## RNA-binding protein NOB1 (Nob1), Rattus norvegicus [Q6VEU1]

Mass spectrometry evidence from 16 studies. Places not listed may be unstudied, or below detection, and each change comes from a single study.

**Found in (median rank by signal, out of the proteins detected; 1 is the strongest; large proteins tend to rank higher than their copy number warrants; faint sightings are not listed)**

RCS cells  #850 of 3400 (1 study)
INS-1 cells  #1400 of 5000 (1 study)
heart primordium  #2200 of 7200 (1 study)
NR8383 cells  #2200 of 6000 (1 study)
primitive heart tube  #2500 of 7100 (1 study)
INS-1 832/13 cells  #1700 of 3200 (1 study)
liver  #2300 of 5600 (2 studies, 1500 to 3200)
astrocytes  #2200 of 3700 (1 study)
kidney  #3200 of 7300 (3 studies, 3100 to 5200)
bone marrow mesenchymal stromal cells  #3300 of 7300 (1 study)
PC12 cells  #2500 of 3900 (1 study)
testis  #3100 of 5600 (1 study)
cardiomyocytes  #3300 of 5500 (1 study)
INS-1E cells  #4800 of 10000 (1 study)
cultured neuronal cells  #3900 of 6300 (1 study)
kidney tubules  #3800 of 5900 (1 study)

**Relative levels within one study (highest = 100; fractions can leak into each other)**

fractions of INS-1E cells: cytoplasm 100, whole 32, nucleus 14, membranes 10

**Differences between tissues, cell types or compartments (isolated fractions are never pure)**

cytoplasm vs total lysate — Rattus norvegicus INS-1E cells — 2.2-fold higher (n=3)
membrane fraction vs total lysate — Rattus norvegicus INS-1E cells — 3.9-fold lower (n=3)
nucleus vs total lysate — Rattus norvegicus INS-1E cells — 2.3-fold lower (n=3)